## Drosophila melanogaster Rpn5 (GH11341p) [Q9V3Z4]

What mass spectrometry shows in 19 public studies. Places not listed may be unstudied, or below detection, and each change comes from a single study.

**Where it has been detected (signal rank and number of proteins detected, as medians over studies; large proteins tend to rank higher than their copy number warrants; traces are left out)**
  embryo; no. 160 of 1600 (1 study)
  testis; no. 630 of 5700 (1 study)
  S2R+ cells; no. 550 of 4200 (1 study)
  prepupa; no. 730 of 6900 (1 study)
  larva; no. 670 of 5100 (2 studies, 650 to 680)
  S2 cells (Drosophila melanogaster with Cricket paralysis virus); no. 370 of 1400 (1 study)
  S2 cells; no. 380 of 1400 (1 study)
  midgut; no. 440 of 1400 (3 studies, 150 to 790)
  head; no. 880 of 5300 (3 studies, 870 to 1000)
  flight muscle; no. 600 of 2200 (1 study)
  whole body; no. 860 of 3100 (3 studies, 580 to 870)
  trachea; no. 430 of 700 (1 study)
  male accessory gland; no. 840 of 1500 (1 study)

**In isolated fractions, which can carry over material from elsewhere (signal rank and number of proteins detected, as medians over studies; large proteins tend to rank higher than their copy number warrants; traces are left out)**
  L2-4 cells, cytoplasm; no. 350 of 3300 (1 study)
  L2-4 cells, membranes; no. 680 of 3900 (1 study)
  L2-4 cells, soluble nuclear extract; no. 680 of 3800 (1 study)
  brain, mitochondria; no. 550 of 2000 (1 study)
  L2-4 cells, chromatin; no. 780 of 3400 (1 study)

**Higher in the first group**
  salm knockdown vs wild type — indirect flight muscles of adult Drosophila melanogaster — 1.7× (n=2)